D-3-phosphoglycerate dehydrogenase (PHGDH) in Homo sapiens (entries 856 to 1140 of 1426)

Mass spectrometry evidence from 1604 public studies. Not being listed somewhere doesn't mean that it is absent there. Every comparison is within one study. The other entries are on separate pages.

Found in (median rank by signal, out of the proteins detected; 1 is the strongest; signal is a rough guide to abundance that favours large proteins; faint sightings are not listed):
- pheochromocytoma cells	#2400 of 3600 (1 study)
- memory T cells	#3100 of 5500 (1 study)
- GP2d cells	#3400 of 6200 (1 study)
- UT-7 cells	#3500 of 5900 (1 study)
- colon goblet cells	#3900 of 6800 (1 study)
- microglia	#4300 of 7200 (1 study)

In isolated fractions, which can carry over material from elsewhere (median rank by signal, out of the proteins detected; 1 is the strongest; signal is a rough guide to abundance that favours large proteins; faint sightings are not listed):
- HEK293T cells, gel filtration complex fractions	#7 of 1500 (1 study)
- seminal plasma, extracellular vesicles	#39 of 2200 (1 study)
- T128 cells, cell surface	#52 of 2800 (1 study)
- HEK293 cells, cytosol	#47 of 2200 (2 studies, 25 to 69)
- OE21 cells, culture medium	#39 of 1200 (1 study)
- SHEP21N cells, membranes	#67 of 3200 (1 study)
- Expi293F cells, extracellular vesicles	#64 of 2900 (1 study)
- HEK293 cells, soluble fraction	#86 of 4300 (1 study)
- HEK293T cells, FUS droplets	#69 of 2400 (1 study)
- fetal cortex cerebroids, insoluble extracellular matrix fraction	#71 of 2500 (1 study)
- LNCaP cells, extracellular vesicles	#89 of 3800 (1 study)
- KE-37 cells, centrosomes	#83 of 3000 (1 study)
- HEK293F cells, cytoplasm	#120 of 5700 (1 study)
- vascular smooth muscle cells, extracellular vesicles	#95 of 3900 (1 study)
- P493-6 cells, membranes	#80 of 2700 (1 study)
- BLaER1 cells, chromatin	#120 of 4800 (1 study)
- kidney organoids, cellular fraction	#110 of 4100 (1 study)
- fetal cortex cerebroids, cellular CHAPS-soluble fraction	#96 of 2700 (1 study)
- kidney organoids, extracellular matrix	#110 of 3500 (1 study)
- LAPC-4 cells, extracellular vesicles	#140 of 5600 (1 study)
- rhabdomyosarcoma cells, membranes	#140 of 4500 (1 study)
- HEK293F cells, cytosol	#120 of 2900 (1 study)
- spinal cord, synaptoneurosomes	#160 of 5500 (1 study)
- U2OS cells, SDS-insoluble fraction	#69 of 1000 (1 study)
- white matter, extracellular vesicles	#130 of 3500 (1 study)
- Ewing sarcoma xenograft tumors, plasma membrane (Homo sapiens with Mus musculus)	#95 of 1800 (1 study)
- BEL-1 cells, cell surface	#110 of 2300 (1 study)
- iPSC-derived motor neurons, synaptosomes	#130 of 3300 (1 study)
- fetal cortex cerebroids, soluble ECM fraction	#120 of 2800 (1 study)
- iPSC-derived cortical neurons, insoluble fraction	#140 of 3200 (1 study)
- NCCIT cells, membranes	#150 of 3400 (1 study)
- HEK293T cells, lysosomes	#130 of 2700 (1 study)
- L363 cells, cell surface	#140 of 3000 (1 study)
- BV-173 cells, cell surface	#130 of 2500 (1 study)
- virions (Zaire ebolavirus with Homo sapiens)	#160 of 3300 (1 study)
- NLF cells, plasma membrane	#180 of 4300 (1 study)
- U937 cells, culture medium	#130 of 2100 (1 study)
- breast adipose tissue, extracellular vesicles	#140 of 2300 (1 study)
- TOM-1 cells, cell surface	#140 of 2300 (1 study)
- naive pluripotent stem cells, chromatin	#220 of 5600 (1 study)
- NCI-H358 cells in decellularized lung scaffold, extracellular matrix extract (Homo sapiens with Rattus norvegicus)	#160 of 3000 (1 study)
- HEK293T cells, culture medium	#120 of 1600 (1 study)
- SK-N-BE(2)-C cells, plasma membrane	#210 of 4900 (1 study)
- cerebrospinal fluid, extracellular vesicles	#66 of 470 (1 study)
- KM12L4a cells, culture medium	#160 of 2700 (1 study)
- C-33 A cells, cytoplasm	#150 of 2300 (1 study)
- H69AR cells, membranes	#90 of 830 (1 study)
- HEK293 cells, polysome fractions 9-10	#170 of 2900 (1 study)
- SEM cells, cell surface	#160 of 2400 (1 study)
- fibroblasts, cytosol	#260 of 6100 (1 study)
- K562 cells, extracellular vesicles	#140 of 1700 (2 studies, 75 to 210)
- SH-SY5Y cells, plasma membrane	#230 of 4600 (1 study)
- RS4;11 cells, cell surface	#180 of 2600 (1 study)
- virions (Human betaherpesvirus 5 with Homo sapiens)	#170 of 2300 (2 studies, 160 to 180)
- NGP cells, plasma membrane	#270 of 5500 (1 study)
- iPSC-derived astrocytes, extracellular vesicles	#220 of 3600 (1 study)
- IMR-90 cells, insoluble fraction	#310 of 7300 (1 study)
- fibroblasts, cytosol (Homo sapiens with Murine respirovirus)	#280 of 5900 (1 study)
- ARH-77 cells, cell surface	#180 of 2500 (1 study)
- foreskin fibroblasts, cytoplasm	#280 of 5900 (1 study)
- MDA-MB-231 cells, exosomes	#87 of 530 (1 study)
- KOPN-8 cells, cell surface	#180 of 2100 (1 study)
- HEK293T cells, extracellular vesicles	#190 of 2300 (4 studies, 170 to 200)
- MIHA cells, extracellular vesicles	#160 of 1800 (1 study)
- A3.01 cells, extracellular vesicles	#110 of 770 (1 study)
- RPMI 8226 cells, cell surface	#210 of 2900 (2 studies, 190 to 230)
- K562 cells, NP-40-soluble fraction	#290 of 5400 (1 study)
- REH cells, cell surface	#190 of 2300 (1 study)
- 786-O cells, extracellular vesicles	#100 of 690 (1 study)
- K562 cells, lysosomal insoluble fraction	#240 of 3600 (1 study)
- brain, sarkosyl-insoluble fraction	#200 of 2500 (1 study)
- T47D cells, mitochondria	#190 of 2100 (1 study)
- HIPEC cells, extracellular vesicles (Homo sapiens with Human betaherpesvirus 5)	#200 of 2300 (1 study)
- SUP-B15 cells, cell surface	#200 of 2300 (1 study)
- HEK293 cells, polysome fractions 11-20	#200 of 2300 (1 study)
- HEK293T cells, polyG inclusions	#98 of 520 (1 study)
- prostate cancer cells, culture medium	#260 of 3600 (2 studies, 160 to 370)
- HEK293T cells, microsomes	#360 of 6400 (1 study)
- IMR-5 cells, plasma membrane	#300 of 4500 (1 study)
- NBL-S cells, plasma membrane	#320 of 4800 (1 study)
- MT-2 cells, culture medium (Homo sapiens with human T-lymphotropic virus 1)	#130 of 830 (1 study)
- LoVo cells, extracellular vesicles	#210 of 2000 (1 study)
- Jurkat cells, extracellular vesicles	#260 of 3100 (2 studies, 87 to 430)
- HIPEC cells, extracellular vesicles	#220 of 2200 (1 study)
- iPSC-derived astrocytes, extracellular vesicles (Homo sapiens with JC polyomavirus)	#290 of 3600 (1 study)
- Kelly cells, plasma membrane	#280 of 3400 (1 study)
- iPSC-derived cardiac fibroblast matrix, decellularized extracellular matrix	#370 of 5700 (1 study)
- MDA-MB-468 cells, culture medium	#240 of 2400 (1 study)
- MEG-01 cells, secretome	#240 of 2300 (1 study)
- NB-EBC1 cells, plasma membrane	#360 of 5000 (1 study)
- spinal cord, insoluble fraction	#140 of 690 (1 study)
- HCT116 cells, cytoplasm	#280 of 3000 (2 studies, 250 to 320)
- liver, RIPA-insoluble fraction	#200 of 1600 (1 study)
- middle frontal gyrus, membranes	#210 of 1700 (1 study)
- HCA2 fibroblasts, cytosol	#90 of 300 (1 study)
- frontal cortex, sarkosyl-insoluble fraction	#140 of 720 (1 study)
- glioma cells, extracellular vesicles	#160 of 980 (1 study)
- brain microvascular endothelial cells, extracellular vesicles (Homo sapiens with Escherichia coli)	#190 of 1200 (1 study)
- engineered vascular tissue, soluble extract	#490 of 8100 (1 study)
- HEK293 cells, culture medium	#270 of 2500 (1 study)
- SU-DHL-5 cells, chromatin	#320 of 3400 (1 study)
- brain white matter, myelin	#370 of 4600 (1 study)
- RPE1 cells, DNA-protein cross-links	#260 of 2200 (1 study)
- MCF10A cells, extracellular vesicles	#180 of 1000 (1 study)
- HCC4011 cells, culture medium	#160 of 850 (1 study)
- liver, RIPA-soluble fraction	#270 of 2200 (1 study)
- T cells, extracellular vesicles	#130 of 560 (1 study)
- MOLM-14 cells, extracellular vesicles	#300 of 2800 (1 study)
- blood serum, depleted of abundant proteins	#200 of 1200 (1 study)
- LN-308 cells, culture medium	#190 of 1100 (1 study)
- SW480 cells, extracellular vesicles	#260 of 2000 (1 study)
- HEK293 cells, nucleoplasm	#360 of 3700 (2 studies, 160 to 560)
- frontal cortex, extracellular matrix	#180 of 900 (1 study)
- subventricular zone, extracellular matrix	#160 of 700 (1 study)
- HEK293T cells, mitochondria	#320 of 2800 (1 study)
- SK-OV-3 cells, extracellular vesicles	#200 of 1200 (1 study)
- angular gyrus, Sarkosyl-soluble fraction	#380 of 4000 (1 study)
- cingulate gyrus, sarkosyl-insoluble fraction	#200 of 1100 (1 study)
- MIA PaCa-2 cells, soluble fraction	#270 of 2000 (1 study)
- 16HBE14o- cells, extracellular vesicles	#180 of 830 (1 study)
- U2OS cells, nucleus	#350 of 3100 (1 study)
- HEK293 cells, exported nanoparticle-condensate complexes	#320 of 2500 (1 study)
- skin, cellular extract	#250 of 1500 (1 study)
- substantia nigra, synaptosomes	#210 of 1100 (1 study)
- PC-3 cells, extracellular vesicles	#390 of 3600 (1 study)
- frontal cortex, high-speed pellet	#220 of 1100 (1 study)
- Caco-2 cells, extracellular vesicles	#270 of 1700 (1 study)
- MDS-L cells, nucleus	#330 of 2400 (1 study)
- liver, S9 fraction	#200 of 850 (1 study)
- apoptotic bodies, extracellular vesicles	#320 of 2200 (1 study)
- primary NK cells, extracellular vesicles	#280 of 1700 (1 study)
- amniotic fluid, extracellular vesicles	#400 of 3400 (3 studies, 340 to 570)
- liver, microsomes	#430 of 3800 (1 study)
- A431 cells, culture medium	#230 of 1100 (1 study)
- U2OS cells, mitochondria	#320 of 2100 (1 study)
- AC16 cells, extracellular vesicles	#310 of 2000 (1 study)
- HD-MB03 cells, nucleus	#330 of 2200 (1 study)
- JEG-3 cells, extracellular vesicles (Homo sapiens with Zika virus)	#280 of 1600 (1 study)
- skin, amyloid fibril extract	#310 of 1900 (1 study)
- blood plasma, extracellular vesicles	#220 of 930 (1 study)
- THP-1 cells, culture medium	#320 of 2000 (1 study)
- THP-1 macrophages, lipid droplets	#280 of 1600 (1 study)
- HT-1197 cells, amyloid fraction	#280 of 1500 (1 study)
- cerebral cortex, synaptoneurosomes	#540 of 5400 (1 study)
- Caco-2 cells, membranes	#380 of 2600 (1 study)
- AMO-1 cells, cell surface	#390 of 2600 (3 studies, 230 to 560)
- placental mesenchymal stromal cells, extracellular vesicles	#220 of 880 (1 study)
- 16HBE14o- cells, microvesicles	#470 of 3800 (1 study)
- COLO 205 cells, extracellular vesicles	#350 of 2100 (1 study)
- BEAS-2B cells, cytoplasm	#480 of 3800 (1 study)
- HCC4018 cells, culture medium	#300 of 1500 (1 study)
- liver, low-speed pellet	#480 of 3600 (1 study)
- pancreatic cancer cell lines, cell surface	#480 of 3600 (1 study)
- H1299 cells, nuclear inclusions	#470 of 3300 (1 study)
- Huh7 cells, cytoplasm	#620 of 5700 (1 study)
- HBEC34-KT cells, culture medium	#580 of 5000 (1 study)
- induced pluripotent stem cells, mitochondria-enriched membranes	#480 of 3300 (1 study)
- EBV B lymphoblastoid cells, cell surface	#430 of 2700 (1 study)
- fibroblasts, organelles (Homo sapiens with Murine respirovirus)	#680 of 6700 (1 study)
- frontal cortex, aggregate-depleted supernatant	#330 of 1500 (1 study)
- brain, total lysate	#270 of 1100 (1 study)
- RL95-2 cells, extracellular vesicles	#320 of 1400 (1 study)
- HCT116 cells, membranes	#470 of 3100 (2 studies, 230 to 700)
- KU812 cells, RNA-binding proteome	#310 of 1400 (1 study)
- JEG-3 cells, extracellular vesicles	#340 of 1600 (1 study)
- ascites, extracellular vesicles	#350 of 1600 (2 studies, 310 to 390)
- SH-SY5Y cells, extracellular neuromelanin-like granules	#380 of 1900 (1 study)
- HEK293 cells, mitochondria	#470 of 2900 (7 studies, 160 to 810)
- HepG2 cells, culture medium	#300 of 1100 (1 study)
- BxPC-3 cells, extracellular vesicles (Homo sapiens with Rattus norvegicus)	#280 of 960 (1 study)
- brain microvessels, microvessels	#360 of 1600 (1 study)
- Huh7 cells, culture medium	#340 of 1400 (1 study)
- substantia nigra, neuromelanin granules	#380 of 1800 (1 study)
- substantia nigra pars compacta, neuromelanin granules	#310 of 1200 (1 study)
- engineered vascular tissue, ECM-enriched extract (guanidine)	#810 of 7800 (1 study)
- SiHa cells, cytoplasm	#430 of 2200 (1 study)
- colorectal cancer organoids, culture medium	#560 of 3700 (1 study)
- Caco-2 cells, culture medium	#430 of 2100 (2 studies, 220 to 640)
- retinal pigment epithelium, mitochondria-enriched fraction	#600 of 4100 (1 study)
- MHCC97L cells, extracellular vesicles	#360 of 1500 (1 study)
- cerebral cortex, insoluble fraction	#330 of 1200 (1 study)
- myeloma plasma cells, cell surface	#430 of 2000 (1 study)
- cerebral cortex, microvessels	#750 of 6100 (1 study)
- MIA PaCa-2 cells, membranes	#460 of 2300 (1 study)
- ARPE-19 cells, early endosomes	#490 of 2600 (1 study)
- glioblastoma cells, mitochondria-associated membranes	#860 of 7500 (1 study)
- PANC-1 cells, cell surface	#380 of 1400 (1 study)
- PLB-985 cells, extracellular vesicles	#400 of 1500 (1 study)
- K562 cells, lysosomes	#640 of 3700 (1 study)
- fibroblasts, organelles	#850 of 6700 (1 study)
- 16HBE14o- cells, microvesicles (Homo sapiens with Mycobacteroides abscessus)	#700 of 4500 (1 study)
- urine, extracellular vesicles	#430 of 1700 (6 studies, 220 to 740)
- HT-29 cells, extracellular vesicles	#500 of 2300 (1 study)
- ARPE-19 cells, extracellular vesicles	#430 of 1700 (1 study)
- PLB-985 cells, extracellular vesicles (Homo sapiens with Aspergillus fumigatus)	#420 of 1500 (1 study)
- neuroblastoma xenograft, plasma membrane	#710 of 4300 (1 study)
- BJ fibroblasts, protein aggregates	#420 of 1500 (1 study)
- induced pluripotent stem cells, culture medium	#440 of 1600 (1 study)
- retina, lysis buffer extract	#730 of 4400 (1 study)
- fibroblasts, mitochondria	#540 of 2300 (1 study)
- kidney tubulointerstitium, extracellular matrix-enriched fraction	#440 of 1500 (1 study)
- NCI-H358 tumoroids, extracellular matrix extract	#570 of 2500 (1 study)
- MM.1S cells, cell surface	#620 of 2900 (1 study)
- MOLM-13 cells, mitochondria	#520 of 2100 (1 study)
- MCF-12F cells, mitochondria	#520 of 2100 (1 study)
- IMR-90 cells, soluble fraction	#970 of 7100 (1 study)
- angular gyrus, sarkosyl-insoluble fraction	#1000 of 7500 (1 study)
- plasma cells, cell surface	#710 of 3500 (1 study)
- HCT116 cells, mitochondria	#630 of 2700 (1 study)
- pancreatic cancer cell lines, culture medium	#780 of 4100 (1 study)
- glioblastoma cells, culture medium	#580 of 2300 (1 study)
- HCT116 cells, extracellular vesicles	#530 of 1800 (1 study)
- U2OS cells, mitochondria-enriched membranes	#770 of 3900 (1 study)
- MRC-5 cells, membranes	#650 of 2800 (1 study)
- trophectoderm stem cells, extracellular vesicles	#600 of 2300 (1 study)
- N/TERT keratinocytes, cell surface	#670 of 2800 (1 study)
- MDA-MB-231 cells, culture medium	#700 of 3000 (1 study)
- adipocytes, mitochondria	#580 of 2000 (1 study)
- LoVo cells, culture medium	#600 of 2100 (1 study)
- brain microvascular endothelial cells, extracellular vesicles	#700 of 2900 (1 study)
- hippocampus, lysis buffer extract	#860 of 4300 (1 study)
- DOK cells, migrasomes	#630 of 2300 (1 study)
- aorta, whole extract	#590 of 2000 (1 study)
- MCF-7 cells, extracellular vesicles	#620 of 2100 (1 study)
- appendix, lysosome-enriched fraction	#620 of 2100 (1 study)
- C91/PL cells, virions (Homo sapiens with Human T-lymphotropic virus 1)	#620 of 2100 (1 study)
- cancer-associated fibroblasts, culture medium	#870 of 4100 (1 study)
- fibroblasts, nucleus (Homo sapiens with Murine respirovirus)	#1100 of 6600 (1 study)
- Man-13 embryonic stem cells, culture medium	#660 of 2300 (1 study)
- fibroblasts, mitochondria-enriched membranes	#800 of 3100 (1 study)
- hippocampus, RIPA buffer extract	#940 of 4200 (1 study)
- fibroblasts, nucleus	#1200 of 6600 (1 study)
- HCT116 cells, nucleus	#980 of 4100 (2 studies, 590 to 1400)
- A549 cells, late endosomes (Homo sapiens with Influenza A virus)	#1300 of 7200 (1 study)
- HEK293F cells, microsomes	#940 of 3500 (1 study)
- U2OS cells, mitochondrial membranes	#960 of 3600 (1 study)
- HNSCC cell lines, culture medium	#880 of 3000 (1 study)
- bronchial epithelial cells, mucus	#1000 of 4000 (1 study)
- HEK293F cells, nucleus	#1200 of 5100 (1 study)
- A549 cells, early endosomes (Homo sapiens with Influenza A virus)	#1500 of 7400 (1 study)
- colorectal cancer cell lines, culture medium	#1100 of 4100 (1 study)
- retina, RIPA buffer extract	#1400 of 4600 (1 study)

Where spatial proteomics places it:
- cytosol	U2OS cells, HFFF2 cells, HEK293 cells, SGBS adipocytes, SGBS preadipocytes, THP-1 cells, iPSC-CMs, CFBE41o- cells, A549 cells
- cytoplasm	MRC-5 cells, fibroblasts, liver, HCT116 cells

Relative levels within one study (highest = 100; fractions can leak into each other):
- haematopoietic and lymphoid cancer cell lines 100, bone cancer cell lines 94, thyroid cancer cells 62, prostate cancer cell lines 61, down to autonomic ganglia cancer cell lines 10
- HCC70 cells 100, HCC1187 cells 85, LCC2 cells 48, HCC1937 cells 45, down to SK-BR-3 cells 25
- BT-20 cells 100, HCC38 cells 56, T47D cells 49, HCC1419 cells 45, down to MCF7 cells 26
- SUM185PE cells 100, MDA-MB-468 cells 74, HCC2157 cells 57, HCC1599 cells 52, down to MDA-MB-231 cells 30
- SQ20B cells 100, JSQ-3 cells 14, SCC61 cells 7
- induced pluripotent stem cells 100, neural progenitor cells 30, cortical neurons 11
- hepatocytes 100, hepatic stellate cells 36, liver sinusoidal endothelial cells 10, Kupffer cells 8
- induced pluripotent stem cells 100, embryoid bodies 94, foreskin fibroblasts 50
- induced pluripotent stem cells 100, RKO cells 19, HT-29 cells 16
- embryonic stem cells 100, embryoid bodies 91, foreskin fibroblasts 45
- embryonic stem cells 100, embryoid bodies 93, foreskin fibroblasts 48
- A-498 cells 100, ACHN cells 67, Caki-1 cells 62, Caki-2 cells 19, down to ECRF24 cells 16
- SEM cells cell surface 100, BEL-1 cells cell surface 97, TOM-1 cells cell surface 93, REH cells cell surface 69, down to EBV B lymphoblastoid cells cell surface 19
- BT-20 cells 100, T47D cells 19, HCC1937 cells 16, MDA-MB-415 cells 16, down to MCF7 cells 4
- THP-1 cells 100, HL-60 cells 98, RS4;11 cells 86, PLB-985 cells 79, down to ME-1 cells 1
- A375 cells 100, G-361 cells 80, SH-4 cells 65, RPMI-7951 cells 58, down to SK-MEL-3 cells 1
- COR-L24 cells 100, KYSE-270 cells 17, SU.86.86 cells 8, TT cells 1
- embryonic stem cells 100, 2102Ep cells 85, foreskin fibroblasts 34
- medial ganglionic eminence 100, lateral ganglionic eminence 76, dorsal subventricular zone 62, cerebellar white matter 35, down to cerebral cortex 6
- Caco-2 cells membranes 100, PNT2 cells membranes 18
- MKN cells 100, HFE cells 43, NUGC cells 35
- induced pluripotent stem cells 100, iPSC-derived endothelial cells 40, HUVEC 1
- fractions of trophectoderm stem cells: whole 100, extracellular vesicles 80, nanovesicles 15
- HEK293T cells 100, Jurkat cells 96, CAL-33 cells 34, SK-N-AS cells 1
- adipocytes 100, white adipose tissue 51, stromal vascular fraction 10
- HEK293T cells 100, U2OS cells 81, RPE1 cells 58, HCT116 cells 50
- SNU-387 cells 100, HuH-6 cells 61, HepG2 cells 53, Huh7 cells 44, down to HuH-1 cells 6
- A431 cells 100, LPS141 cells 90, Jurkat cells 67, K562 cells 63, down to NCI-H2030 cells 1
- cancer-associated fibroblasts culture medium 100, pancreatic cancer cell lines culture medium 97, colorectal cancer cell lines culture medium 70, lung cancer cell lines culture medium 56
- SW1990 cells 100, PANC-1 cells 65, HPAC cells 41, MIA PaCa-2 cells 33, down to Panc 10.05 cells 4
- HepG2 cells 100, LNCaP cells 85, Jurkat cells 45, HEK293 cells 34, down to GAMG cells 4
- SNU-387 cells 100, Huh-6 cells 61, HepG2 cells 53, PH5CH-LTm cells 48, down to HuH-1 cells 6
- NCI-H1437 cells culture medium 100, NCI-H1975 cells culture medium 25, NCI-H23 cells culture medium 5
- GIN28 cells 100, GIN8 cells 78, astrocytes 34, GIN31 cells 18
- GIN28 cells membranes 100, GIN8 cells membranes 70, astrocytes membranes 24, GIN31 cells membranes 8